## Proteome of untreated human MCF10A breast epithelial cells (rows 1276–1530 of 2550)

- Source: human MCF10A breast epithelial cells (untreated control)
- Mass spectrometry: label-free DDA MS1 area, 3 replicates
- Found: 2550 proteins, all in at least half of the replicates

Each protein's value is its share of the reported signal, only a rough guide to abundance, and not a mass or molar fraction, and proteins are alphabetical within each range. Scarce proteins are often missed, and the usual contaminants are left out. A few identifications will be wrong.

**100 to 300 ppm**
- ATXN2L [Q8WWM7]
- BAIAP2 [Q9UQB8]
- BIN1 [O00499]
- BROX [Q5VW32]
- COA3 [Q9Y2R0]
- DDX18 [Q9NVP1]
- DUSP23 [Q9BVJ7]
- EIF3E [P60228]
- ENAH [Q8N8S7]
- FAM98A [Q8NCA5]
- FIS1 [Q9Y3D6]
- GPX4 [P36969]
- HARS2 [P49590]
- HMOX2 [P30519]
- HSBP1 [O75506]
- LPP [Q93052]
- MCM2 [P49736]
- MRPL11 [Q9Y3B7]
- MRPL15 [Q9P015]
- MRPL40 [Q9NQ50]
- NCLN [Q969V3]
- NDUFV1 [P49821]
- NLN [Q9BYT8]
- NME2P1 [O60361]
- NMT1 [P30419]
- NUDCD2 [Q8WVJ2]
- P4HA2 [O15460]
- PLCB3 [Q01970]
- PLOD3 [O60568]
- PSMB4 [P28070]
- RAB5A [P20339]
- RBM8A [Q9Y5S9]
- SAE1 [Q9UBE0]
- SAFB2 [Q14151]
- SCARB2 [Q14108]
- SF3A2 [Q15428]
- SF3B6 [Q9Y3B4]
- SGPL1 [O95470]
- SMARCA4 [P51532]
- SMS [P52788]
- SNX2 [O60749]
- SNX3 [O60493]
- SNX5 [Q9Y5X3]
- STK24 [Q9Y6E0]
- SUMF2 [Q8NBJ7]
- TATDN1 [Q6P1N9]
- TES [Q9UGI8]
- TIMM13 [Q9Y5L4]
- TRMT10C [Q7L0Y3]
- TSFM [P43897]

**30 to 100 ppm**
- AACS [Q86V21]
- AARS2 [Q5JTZ9]
- AATF [Q9NY61]
- ACAA1 [P09110]
- ACIN1 [Q9UKV3]
- ACOT1 [Q86TX2]
- ACSF2 [Q96CM8]
- AKR7A2 [O43488]
- ALDH16A1 [Q8IZ83]
- ALDH6A1 [Q02252]
- AP2M1 [Q96CW1]
- ARHGAP1 [Q07960]
- ARL3 [P36405]
- ARPC5L [Q9BPX5]
- ASPSCR1 [Q9BZE9]
- ATAD1 [Q8NBU5]
- ATG3 [Q9NT62]
- ATP5IF1 [Q9UII2]
- ATP6V1B2 [P21281]
- BAG3 [O95817]
- BAX [Q07812]
- BUB3 [O43684]
- CAD [P27708]
- CARHSP1 [Q9Y2V2]
- CARS1 [P49589]
- CC2D1A [Q6P1N0]
- CCAR2 [Q8N163]
- CCDC6 [Q16204]
- CD44 [P16070]
- CDC42EP4 [Q9H3Q1]
- CDC5L [Q99459]
- CDH1 [P12830]
- CDK9 [P50750]
- CHMP4B [Q9H444]
- CIAPIN1 [Q6FI81]
- CIRBP [Q14011]
- CLNS1A [P54105]
- CLPX [O76031]
- CLUH [O75153]
- COPS4 [Q9BT78]
- COPS6 [Q7L5N1]
- CPT1A [P50416]
- CRKL [P46109]
- CRYZ [Q08257]
- CSNK1A1 [P48729]
- CTPS1 [P17812]
- CUL4B [Q13620]
- CYB5B [O43169]
- DARS2 [Q6PI48]
- DCXR [Q7Z4W1]
- DDX21 [Q9NR30]
- DDX42 [Q86XP3]
- DNAJC8 [O75937]
- DNM2 [P50570]
- DNMT1 [P26358]
- DNTTIP2 [Q5QJE6]
- DUT [P33316]
- DYNC1I2 [Q13409]
- DYNC1LI1 [Q9Y6G9]
- EHD1 [Q9H4M9]
- EHD4 [Q9H223]
- EIF3K [Q9UBQ5]
- EIF5B [O60841]
- EMG1 [Q92979]
- EML4 [Q9HC35]
- F11R [Q9Y624]
- FBXL19 [Q6PCT2]
- FERMT2 [Q96AC1]
- FKBP8 [Q14318]
- FXR1 [P51114]
- GADD45GIP1 [Q8TAE8]
- GLA [P06280]
- GLG1 [Q92896]
- GLS [O94925]
- GLYR1 [Q49A26]
- GOLGB1 [Q14789]
- GPRC5A [Q8NFJ5]
- GPT2 [Q8TD30]
- GTF3C4 [Q9UKN8]
- GUK1 [Q16774]
- HAX1 [O00165]
- HDAC2 [Q92769]
- HDGFL2 [Q7Z4V5]
- HIBCH [Q6NVY1]
- HSDL2 [Q6YN16]
- HSP90AA4P [Q58FG1]
- HTATIP2 [Q9BUP3]
- IDH2 [P48735]
- IDH3B [O43837]
- IKBIP [Q70UQ0]
- ILK [Q13418]
- ISOC2 [Q96AB3]
- ISYNA1 [Q9NPH2]
- ITPR3 [Q14573]
- LLPH [Q9BRT6]
- LSM12 [Q3MHD2]
- LYPLA1 [O75608]
- MAGOHB [Q96A72]
- MARCKS [P29966]
- MCCC2 [Q9HCC0]
- MCM4 [P33991]
- MCM6 [Q14566]
- MCTS1 [Q9ULC4]
- ME2 [P23368]
- MLEC [Q14165]
- MRPL1 [Q9BYD6]
- MRPL2 [Q5T653]
- MRPL49 [Q13405]
- MRPS35 [P82673]
- MRTO4 [Q9UKD2]
- MYH14 [Q7Z406]
- NAA50 [Q9GZZ1]
- NCOA5 [Q9HCD5]
- NDUFA2 [O43678]
- NDUFA9 [Q16795]
- NDUFB6 [O95139]
- NDUFB8 [O95169]
- NEBL [O76041]
- NHP2 [Q9NX24]
- NOL7 [Q9UMY1]
- NOLC1 [Q14978]
- NOP10 [Q9NPE3]
- NSDHL [Q15738]
- NSF [P46459]
- NSUN2 [Q08J23]
- NT5E [P21589]
- NUCB2 [P80303]
- NUP98 [P52948]
- PALLD [Q8WX93]
- PAPSS1 [O43252]
- PAWR [Q96IZ0]
- PCBD1 [P61457]
- PDXK [O00764]
- PFDN4 [Q9NQP4]
- PIR [O00625]
- PMPCA [Q10713]
- PMPCB [O75439]
- PNPO [Q9NVS9]
- PPP1R13L [Q8WUF5]
- PREP [P48147]
- PRPF31 [Q8WWY3]
- PRPF40A [O75400]
- PRPS2 [P11908]
- PSAT1 [Q9Y617]
- PSIP1 [O75475]
- PSMB3 [P49720]
- PSMC5 [P62195]
- PSMD5 [Q16401]
- PTPA [Q15257]
- PTRH2 [Q9Y3E5]
- QKI [Q96PU8]
- RBM22 [Q9NW64]
- RBM25 [P49756]
- RBM4 [Q9BWF3]
- RCL1 [Q9Y2P8]
- RCN2 [Q14257]
- REEP5 [Q00765]
- RHEB [Q15382]
- RHOT1 [Q8IXI2]
- RIDA [P52758]
- RMDN1 [Q96DB5]
- RPA1 [P27694]
- RPS27L [Q71UM5]
- RRP12 [Q5JTH9]
- RSU1 [Q15404]
- RTRAF [Q9Y224]
- SARS1 [P49591]
- SART3 [Q15020]
- SDCBP [O00560]
- SEC16A [O15027]
- SEC23A [Q15436]
- SNRNP40 [Q96DI7]
- SNRPA [P09012]
- SNRPA1 [P09661]
- SNRPE [P62304]
- SNX1 [Q13596]
- SQLE [Q14534]
- SRPRA [P08240]
- STARD10 [Q9Y365]
- STK26 [Q9P289]
- STRN [O43815]
- STT3B [Q8TCJ2]
- STX7 [O15400]
- STXBP2 [Q15833]
- SUMO1 [P63165]
- SYNE2 [Q8WXH0]
- SZT2 [Q5T011]
- TBCB [Q99426]
- TFG [Q92734]
- TIMM50 [Q3ZCQ8]
- TJP1 [Q07157]
- TM9SF3 [Q9HD45]
- TMCO1 [Q9UM00]
- TMEM205 [Q6UW68]
- TOMM34 [Q15785]
- TOMM40 [O96008]
- TP53I3 [Q53FA7]
- TSNAX [Q99598]
- TXN2 [Q99757]
- UTP18 [Q9Y5J1]
- VBP1 [P61758]
- VPS29 [Q9UBQ0]
- WDR12 [Q9GZL7]
- XPO7 [Q9UIA9]
- ZC3HAV1 [Q7Z2W4]